## Probable hydroxyacid-oxoacid transhydrogenase, mitochondrial (AGAP006646) in Anopheles gambiae [Q7Q547]

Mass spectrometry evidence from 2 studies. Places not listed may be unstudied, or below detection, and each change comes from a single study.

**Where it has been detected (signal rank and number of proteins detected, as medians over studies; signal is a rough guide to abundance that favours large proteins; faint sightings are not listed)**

• Ag55 cells (Anopheles gambiae with Autographa californica multiple nucleopolyhedrovirus) [rank 940 of 1300 (1 study)]
• salivary gland [rank 1500 of 2600 (1 study)]
• salivary gland (Anopheles gambiae with Plasmodium berghei) [rank 1700 of 3000 (1 study)]